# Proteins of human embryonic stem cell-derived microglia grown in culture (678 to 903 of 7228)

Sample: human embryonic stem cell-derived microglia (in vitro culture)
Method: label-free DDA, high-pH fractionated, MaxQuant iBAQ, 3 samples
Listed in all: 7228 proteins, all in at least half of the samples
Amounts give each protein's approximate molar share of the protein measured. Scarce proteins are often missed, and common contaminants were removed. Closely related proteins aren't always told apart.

| rank | gene name | name | share (%) | seen in |
| --- | --- | --- | --- | --- |
| 678 | PDHA1 | Pyruvate dehydrogenase E1 component subunit alpha, somatic form, mitochondrial | 0.025 | 3/3 |
| 679 | MANF | Mesencephalic astrocyte-derived neurotrophic factor | 0.025 | 3/3 |
| 680 | XRCC6 | X-ray repair cross-complementing protein 6 | 0.025 | 3/3 |
| 681 | APOBR | Apolipoprotein B receptor | 0.025 | 3/3 |
| 682 | LACTB | Serine beta-lactamase-like protein LACTB, mitochondrial | 0.025 | 3/3 |
| 683 | ATIC | Bifunctional purine biosynthesis protein ATIC | 0.025 | 3/3 |
| 684 | PSMD6 | 26S proteasome non-ATPase regulatory subunit 6 | 0.024 | 3/3 |
| 685 | CDV3 | Protein CDV3 homolog | 0.024 | 3/3 |
| 686 | ALDOC | Fructose-bisphosphate aldolase C | 0.024 | 3/3 |
| 687 | SYNCRIP | Heterogeneous nuclear ribonucleoprotein Q | 0.024 | 3/3 |
| 688 | LITAF | Lipopolysaccharide-induced tumor necrosis factor-alpha factor | 0.024 | 3/3 |
| 689 | SEC61A1 | Protein transport protein Sec61 subunit alpha isoform 1 | 0.024 | 3/3 |
| 690 | SSB | Lupus La protein | 0.024 | 3/3 |
| 691 | DARS1 | Aspartate--tRNA ligase, cytoplasmic | 0.024 | 3/3 |
| 692 | MAT2A | S-adenosylmethionine synthase isoform type-2 | 0.024 | 3/3 |
| 693 | PGLS | 6-phosphogluconolactonase | 0.024 | 3/3 |
| 694 | TUBA1A | Tubulin alpha-1A chain | 0.024 | 3/3 |
| 695 | ATP6V1D | V-type proton ATPase subunit D | 0.024 | 3/3 |
| 696 | SLC31A1 | High affinity copper uptake protein 1 | 0.024 | 3/3 |
| 697 | CORO7 | Coronin-7 | 0.024 | 3/3 |
| 698 | ACP1 | Low molecular weight phosphotyrosine protein phosphatase | 0.024 | 3/3 |
| 699 | DPP3 | Dipeptidyl peptidase 3 | 0.024 | 3/3 |
| 700 | HSD17B10 | 3-hydroxyacyl-CoA dehydrogenase type-2 | 0.024 | 3/3 |
| 701 | SLC25A24 | Mitochondrial adenyl nucleotide antiporter SLC25A24 | 0.024 | 3/3 |
| 702 | YARS1 | Tyrosine--tRNA ligase, cytoplasmic | 0.024 | 3/3 |
| 703 | NAMPT | Nicotinamide phosphoribosyltransferase | 0.024 | 3/3 |
| 704 | PSMD11 | 26S proteasome non-ATPase regulatory subunit 11 | 0.023 | 3/3 |
| 705 | NDUFB10 | NADH dehydrogenase [ubiquinone] 1 beta subcomplex subunit 10 | 0.023 | 3/3 |
| 706 | TXNL1 | Thioredoxin-like protein 1 | 0.023 | 3/3 |
| 707 | TXNDC12 | Thioredoxin domain-containing protein 12 | 0.023 | 3/3 |
| 708 | ELOC | Elongin-C | 0.023 | 3/3 |
| 709 | ALDH2 | Aldehyde dehydrogenase, mitochondrial | 0.023 | 3/3 |
| 710 | AK2 | Adenylate kinase 2, mitochondrial | 0.023 | 3/3 |
| 711 | GOT1 | Aspartate aminotransferase, cytoplasmic | 0.023 | 3/3 |
| 712 | EEF1B2 | Elongation factor 1-beta | 0.023 | 3/3 |
| 713 | KGD4 | Alpha-ketoglutarate dehydrogenase component 4 | 0.023 | 3/3 |
| 714 | TIGAR | Fructose-2,6-bisphosphatase TIGAR | 0.023 | 3/3 |
| 715 | PSMD4 | 26S proteasome non-ATPase regulatory subunit 4 | 0.023 | 3/3 |
| 716 | DNM2 | Dynamin-2 | 0.023 | 3/3 |
| 717 | PCMT1 | Protein-L-isoaspartate(D-aspartate) O-methyltransferase | 0.023 | 3/3 |
| 718 | SUCLG1 | Succinate--CoA ligase [ADP/GDP-forming] subunit alpha, mitochondrial | 0.023 | 3/3 |
| 719 | PSMD3 | 26S proteasome non-ATPase regulatory subunit 3 | 0.023 | 3/3 |
| 720 | PLBD2 | Putative phospholipase B-like 2 | 0.023 | 3/3 |
| 721 | PPP2R1A | Serine/threonine-protein phosphatase 2A 65 kDa regulatory subunit A alpha isoform | 0.023 | 3/3 |
| 722 | STXBP2 | Syntaxin-binding protein 2 | 0.023 | 3/3 |
| 723 | CYB5B | Cytochrome b5 type B | 0.023 | 3/3 |
| 724 | ACOT13 | Acyl-coenzyme A thioesterase 13 | 0.023 | 3/3 |
| 725 | HEBP1 | Heme-binding protein 1 | 0.023 | 3/3 |
| 726 | TRA2B | Transformer-2 protein homolog beta | 0.023 | 3/3 |
| 727 | PAICS | Bifunctional phosphoribosylaminoimidazole carboxylase/phosphoribosylaminoimidazole succinocarboxamide synthetase | 0.023 | 3/3 |
| 728 | CDC37 | Hsp90 co-chaperone Cdc37 | 0.023 | 3/3 |
| 729 | ME2 | NAD-dependent malic enzyme, mitochondrial | 0.023 | 3/3 |
| 730 | SFXN1 | Sideroflexin-1 | 0.023 | 3/3 |
| 731 | DNASE2 | Deoxyribonuclease-2-alpha | 0.023 | 3/3 |
| 732 | ATP6V0A1 | V-type proton ATPase 116 kDa subunit a 1 | 0.022 | 3/3 |
| 733 | SNX12 | Sorting nexin-12 | 0.022 | 3/3 |
| 734 | DPP7 | Dipeptidyl peptidase 2 | 0.022 | 3/3 |
| 735 | SLC16A3 | Monocarboxylate transporter 4 | 0.022 | 3/3 |
| 736 | ATP6V0D1 | V-type proton ATPase subunit d 1 | 0.022 | 3/3 |
| 737 | GALM | Galactose mutarotase | 0.022 | 3/3 |
| 738 | SERPINH1 | Serpin H1 | 0.022 | 3/3 |
| 739 | HPRT1 | Hypoxanthine-guanine phosphoribosyltransferase | 0.022 | 3/3 |
| 740 | RALB | Ras-related protein Ral-B | 0.022 | 3/3 |
| 741 | RBBP7 | Histone-binding protein RBBP7 | 0.022 | 3/3 |
| 742 | PSMC4 | 26S proteasome regulatory subunit 6B | 0.022 | 3/3 |
| 743 | SDSL | Serine dehydratase-like | 0.022 | 3/3 |
| 744 | CISD2 | CDGSH iron-sulfur domain-containing protein 2 | 0.022 | 3/3 |
| 745 | SEPTIN9 | Septin-9 | 0.022 | 3/3 |
| 746 | SDHA | Succinate dehydrogenase [ubiquinone] flavoprotein subunit, mitochondrial | 0.022 | 3/3 |
| 747 | ECHS1 | Enoyl-CoA hydratase, mitochondrial | 0.022 | 3/3 |
| 748 | AP2M1 | AP-2 complex subunit mu | 0.022 | 3/3 |
| 749 | EIF2S2 | Eukaryotic translation initiation factor 2 subunit 2 | 0.022 | 3/3 |
| 750 | M6PR | Cation-dependent mannose-6-phosphate receptor | 0.022 | 3/3 |
| 751 | RRBP1 | Ribosome-binding protein 1 | 0.021 | 3/3 |
| 752 | H2AC14/H2AC12/H2AC11/… | Histone H2A type 1-J | 0.021 | 3/3 |
| 753 | RCN1 | Reticulocalbin-1 | 0.021 | 3/3 |
| 754 | MTHFD1 | C-1-tetrahydrofolate synthase, cytoplasmic | 0.021 | 3/3 |
| 755 | RAB21 | Ras-related protein Rab-21 | 0.021 | 3/3 |
| 756 | RPL29 | Large ribosomal subunit protein eL29 | 0.021 | 3/3 |
| 757 | FKBP4 | Peptidyl-prolyl cis-trans isomerase FKBP4 | 0.021 | 3/3 |
| 758 | SCAMP3 | Secretory carrier-associated membrane protein 3 | 0.021 | 3/3 |
| 759 | ARPC5L | Actin-related protein 2/3 complex subunit 5-like protein | 0.021 | 3/3 |
| 760 | AARS1 | Alanine--tRNA ligase, cytoplasmic | 0.021 | 3/3 |
| 761 | DDX17 | Probable ATP-dependent RNA helicase DDX17 | 0.021 | 3/3 |
| 762 | TGFB1 | Transforming growth factor beta-1 proprotein | 0.021 | 3/3 |
| 763 | UQCR10 | Cytochrome b-c1 complex subunit 9 | 0.021 | 3/3 |
| 764 | NONO | Non-POU domain-containing octamer-binding protein | 0.021 | 3/3 |
| 765 | PSMC6 | 26S proteasome regulatory subunit 10B | 0.021 | 3/3 |
| 766 | PFKL | ATP-dependent 6-phosphofructokinase, liver type | 0.021 | 3/3 |
| 767 | ITGB1 | Integrin beta-1 | 0.021 | 3/3 |
| 768 | BLVRA | Biliverdin reductase A | 0.021 | 3/3 |
| 769 | MNDA | Myeloid cell nuclear differentiation antigen | 0.021 | 3/3 |
| 770 | PSMD7 | 26S proteasome non-ATPase regulatory subunit 7 | 0.021 | 3/3 |
| 771 | HMGB3 | High mobility group protein B3 | 0.021 | 3/3 |
| 772 | GLMP | Glycosylated lysosomal membrane protein | 0.021 | 3/3 |
| 773 | PI4K2A | Phosphatidylinositol 4-kinase type 2-alpha | 0.021 | 3/3 |
| 774 | PDAP1 | 28 kDa heat- and acid-stable phosphoprotein | 0.021 | 3/3 |
| 775 | TMCO1 | Calcium load-activated calcium channel | 0.021 | 3/3 |
| 776 | RSU1 | Ras suppressor protein 1 | 0.021 | 3/3 |
| 777 | KHSRP | Far upstream element-binding protein 2 | 0.021 | 3/3 |
| 778 | UCHL1 | Ubiquitin carboxyl-terminal hydrolase isozyme L1 | 0.02 | 3/3 |
| 779 | LONP1 | Lon protease homolog, mitochondrial | 0.02 | 3/3 |
| 780 | EZR | Ezrin | 0.02 | 3/3 |
| 781 | NNT | NAD(P) transhydrogenase, mitochondrial | 0.02 | 3/3 |
| 782 | DHX9 | ATP-dependent RNA helicase A | 0.02 | 3/3 |
| 783 | AIMP1 | Aminoacyl tRNA synthase complex-interacting multifunctional protein 1 | 0.02 | 3/3 |
| 784 | SNX6 | Sorting nexin-6 | 0.02 | 3/3 |
| 785 | IMPDH2 | Inosine-5'-monophosphate dehydrogenase 2 | 0.02 | 3/3 |
| 786 | SASH3 | SAM and SH3 domain-containing protein 3 | 0.02 | 3/3 |
| 787 | CHI3L1 | Chitinase-3-like protein 1 | 0.02 | 3/3 |
| 788 | COPA | Coatomer subunit alpha | 0.02 | 3/3 |
| 789 | TMEM33 | Transmembrane protein 33 | 0.02 | 3/3 |
| 790 | NDUFB4 | NADH dehydrogenase [ubiquinone] 1 beta subcomplex subunit 4 | 0.02 | 3/3 |
| 791 | ELAVL1 | ELAV-like protein 1 | 0.02 | 3/3 |
| 792 | HDGF | Hepatoma-derived growth factor | 0.02 | 3/3 |
| 793 | TRIM25 | E3 ubiquitin/ISG15 ligase TRIM25 | 0.02 | 3/3 |
| 794 | GYG1 | Glycogenin-1 | 0.02 | 3/3 |
| 795 | SNX5 | Sorting nexin-5 | 0.02 | 3/3 |
| 796 | PSMB2 | Proteasome subunit beta type-2 | 0.02 | 3/3 |
| 797 | YKT6 | Synaptobrevin homolog YKT6 | 0.02 | 3/3 |
| 798 | GMFB | Glia maturation factor beta | 0.02 | 3/3 |
| 799 | ARF6 | ADP-ribosylation factor 6 | 0.02 | 3/3 |
| 800 | PACSIN2 | Protein kinase C and casein kinase substrate in neurons protein 2 | 0.02 | 3/3 |
| 801 | NUTF2 | Nuclear transport factor 2 | 0.02 | 3/3 |
| 802 | HLA-DRA | HLA class II histocompatibility antigen, DR alpha chain | 0.02 | 3/3 |
| 803 | PRPF19 | Pre-mRNA-processing factor 19 | 0.019 | 3/3 |
| 804 | SKP1 | S-phase kinase-associated protein 1 | 0.019 | 3/3 |
| 805 | RAP1B/RAP1BL | Ras-related protein Rap-1b | 0.019 | 3/3 |
| 806 | COPG1 | Coatomer subunit gamma-1 | 0.019 | 3/3 |
| 807 | TMEM256 | Transmembrane protein 256 | 0.019 | 3/3 |
| 808 | MOB1B | MOB kinase activator 1B | 0.019 | 3/3 |
| 809 | RDH11 | Retinol dehydrogenase 11 | 0.019 | 3/3 |
| 810 | EHD4 | EH domain-containing protein 4 | 0.019 | 3/3 |
| 811 | HNRNPAB | Heterogeneous nuclear ribonucleoprotein A/B | 0.019 | 3/3 |
| 812 | ARL1 | ADP-ribosylation factor-like protein 1 | 0.019 | 3/3 |
| 813 | ATP1B1 | Sodium/potassium-transporting ATPase subunit beta-1 | 0.019 | 3/3 |
| 814 | EIF3I | Eukaryotic translation initiation factor 3 subunit I | 0.019 | 3/3 |
| 815 | MTDH | Protein LYRIC | 0.019 | 3/3 |
| 816 | PTPRC | Receptor-type tyrosine-protein phosphatase C | 0.019 | 3/3 |
| 817 | VWA5A | von Willebrand factor A domain-containing protein 5A | 0.019 | 3/3 |
| 818 | PSMB7 | Proteasome subunit beta type-7 | 0.019 | 3/3 |
| 819 | TOM1 | Target of Myb1 membrane trafficking protein | 0.019 | 3/3 |
| 820 | NSFL1C | NSFL1 cofactor p47 | 0.019 | 3/3 |
| 821 | CAT | Catalase | 0.019 | 3/3 |
| 822 | TMBIM1 | Protein lifeguard 3 | 0.019 | 3/3 |
| 823 | PRG2 | Bone marrow proteoglycan | 0.019 | 3/3 |
| 824 | EIF3L | Eukaryotic translation initiation factor 3 subunit L | 0.019 | 3/3 |
| 825 | USO1 | General vesicular transport factor p115 | 0.019 | 3/3 |
| 826 | USP14 | Ubiquitin carboxyl-terminal hydrolase 14 | 0.019 | 3/3 |
| 827 | IST1 | IST1 homolog | 0.019 | 3/3 |
| 828 | IFIT1 | Antiviral innate immune response effector IFIT1 | 0.019 | 3/3 |
| 829 | IDH3A | Isocitrate dehydrogenase [NAD] subunit alpha, mitochondrial | 0.019 | 3/3 |
| 830 | EDF1 | Endothelial differentiation-related factor 1 | 0.019 | 3/3 |
| 831 | ELOB | Elongin-B | 0.019 | 3/3 |
| 832 | MYO1F | Unconventional myosin-If | 0.019 | 3/3 |
| 833 | QDPR | Dihydropteridine reductase | 0.019 | 3/3 |
| 834 | CHORDC1 | Cysteine and histidine-rich domain-containing protein 1 | 0.019 | 3/3 |
| 835 | COPZ1 | Coatomer subunit zeta-1 | 0.019 | 3/3 |
| 836 | PAFAH1B1 | Platelet-activating factor acetylhydrolase IB subunit beta | 0.018 | 3/3 |
| 837 | COPB2 | Coatomer subunit beta' | 0.018 | 3/3 |
| 838 | PLA2G15 | Lysosomal phospholipase A and acyltransferase | 0.018 | 3/3 |
| 839 | CD36 | Platelet glycoprotein 4 | 0.018 | 3/3 |
| 840 | TOLLIP | Toll-interacting protein | 0.018 | 3/3 |
| 841 | GK/GK3 | Glycerol kinase | 0.018 | 3/3 |
| 842 | C1QB | Complement C1q subcomponent subunit B | 0.018 | 3/3 |
| 843 | QARS1 | Glutamine--tRNA ligase | 0.018 | 3/3 |
| 844 | PBDC1 | Protein PBDC1 | 0.018 | 3/3 |
| 845 | BOLA2 | BolA-like protein 2 | 0.018 | 3/3 |
| 846 | GLRX | Glutaredoxin-1 | 0.018 | 3/3 |
| 847 | FIS1 | Mitochondrial fission 1 protein | 0.018 | 3/3 |
| 848 | RPS15 | Small ribosomal subunit protein uS19 | 0.018 | 3/3 |
| 849 | GPD2 | Glycerol-3-phosphate dehydrogenase, mitochondrial | 0.018 | 3/3 |
| 850 | CNPY2 | Protein canopy homolog 2 | 0.018 | 3/3 |
| 851 | ACP2 | Lysosomal acid phosphatase | 0.018 | 3/3 |
| 852 | ACOT9 | Acyl-coenzyme A thioesterase 9, mitochondrial | 0.018 | 3/3 |
| 853 | NIBAN2 | Protein Niban 2 | 0.018 | 3/3 |
| 854 | SLIRP | SRA stem-loop-interacting RNA-binding protein, mitochondrial | 0.018 | 3/3 |
| 855 | RBMX | RNA-binding motif protein, X chromosome | 0.018 | 3/3 |
| 856 | HSP90AB2P | Putative heat shock protein HSP 90-beta 2 | 0.018 | 3/3 |
| 857 | GLS | Glutaminase kidney isoform, mitochondrial | 0.018 | 3/3 |
| 858 | MTAP | S-methyl-5'-thioadenosine phosphorylase | 0.018 | 3/3 |
| 859 | GSS | Glutathione synthetase | 0.018 | 3/3 |
| 860 | HMGA2 | High mobility group protein HMGI-C | 0.018 | 3/3 |
| 861 | STX12 | Syntaxin-12 | 0.018 | 3/3 |
| 862 | PYM1 | Partner of Y14 and mago | 0.018 | 3/3 |
| 863 | GALK1 | Galactokinase | 0.018 | 3/3 |
| 864 | CHMP5 | Charged multivesicular body protein 5 | 0.018 | 3/3 |
| 865 | DAD1 | Dolichyl-diphosphooligosaccharide--protein glycosyltransferase subunit DAD1 | 0.018 | 3/3 |
| 866 | AK3 | GTP:AMP phosphotransferase AK3, mitochondrial | 0.018 | 3/3 |
| 867 | AHNAK | Neuroblast differentiation-associated protein AHNAK | 0.018 | 3/3 |
| 868 | PSMB3 | Proteasome subunit beta type-3 | 0.018 | 3/3 |
| 869 | HNRNPH3 | Heterogeneous nuclear ribonucleoprotein H3 | 0.018 | 3/3 |
| 870 | CALM3/CALM2/CALM1 | Calmodulin-3 | 0.018 | 3/3 |
| 871 | UQCRH/UQCRHL | Cytochrome b-c1 complex subunit 6, mitochondrial | 0.018 | 3/3 |
| 872 | NDUFA8 | NADH dehydrogenase [ubiquinone] 1 alpha subcomplex subunit 8 | 0.018 | 3/3 |
| 873 | ERLIN2 | Erlin-2 | 0.018 | 3/3 |
| 874 | ITPA | Inosine triphosphate pyrophosphatase | 0.018 | 3/3 |
| 875 | SH3BP1 | SH3 domain-binding protein 1 | 0.018 | 3/3 |
| 876 | CAMK2D | Calcium/calmodulin-dependent protein kinase type II subunit delta | 0.018 | 3/3 |
| 877 | UBE2K | Ubiquitin-conjugating enzyme E2 K | 0.018 | 3/3 |
| 878 | PPP2CB | Serine/threonine-protein phosphatase 2A catalytic subunit beta isoform | 0.018 | 3/3 |
| 879 | EPHX1 | Epoxide hydrolase 1 | 0.018 | 3/3 |
| 880 | PSMD2 | 26S proteasome non-ATPase regulatory subunit 2 | 0.017 | 3/3 |
| 881 | KHDRBS1 | KH domain-containing, RNA-binding, signal transduction-associated protein 1 | 0.017 | 3/3 |
| 882 | CYC1 | Cytochrome c1, heme protein, mitochondrial | 0.017 | 3/3 |
| 883 | APMAP | Adipocyte plasma membrane-associated protein | 0.017 | 3/3 |
| 884 | EML4 | Echinoderm microtubule-associated protein-like 4 | 0.017 | 3/3 |
| 885 | ANXA7 | Annexin A7 | 0.017 | 3/3 |
| 886 | CD180 | CD180 antigen | 0.017 | 3/3 |
| 887 | CCL22 | C-C motif chemokine 22 | 0.017 | 2/3 |
| 888 | HMGCL | Hydroxymethylglutaryl-CoA lyase, mitochondrial | 0.017 | 3/3 |
| 889 | EIF4G1 | Eukaryotic translation initiation factor 4 gamma 1 | 0.017 | 3/3 |
| 890 | NSF | Vesicle-fusing ATPase | 0.017 | 3/3 |
| 891 | OCIAD1 | OCIA domain-containing protein 1 | 0.017 | 3/3 |
| 892 | FDPS | Farnesyl pyrophosphate synthase | 0.017 | 3/3 |
| 893 | ALDH7A1 | Alpha-aminoadipic semialdehyde dehydrogenase | 0.017 | 3/3 |
| 894 | PLA2G7 | Platelet-activating factor acetylhydrolase | 0.017 | 3/3 |
| 895 | RPL36AL | Ribosomal protein eL42-like | 0.017 | 3/3 |
| 896 | CASP1 | Caspase-1 | 0.017 | 3/3 |
| 897 | SARNP | SAP domain-containing ribonucleoprotein | 0.017 | 3/3 |
| 898 | TARDBP | TAR DNA-binding protein 43 | 0.017 | 3/3 |
| 899 | OSTC | Oligosaccharyltransferase complex subunit OSTC | 0.017 | 3/3 |
| 900 | DDX5 | Probable ATP-dependent RNA helicase DDX5 | 0.017 | 3/3 |
| 901 | TPP1 | Tripeptidyl-peptidase 1 | 0.017 | 3/3 |
| 902 | VAC14 | Protein VAC14 homolog | 0.017 | 3/3 |
| 903 | SERF2 | Small EDRK-rich factor 2 | 0.017 | 3/3 |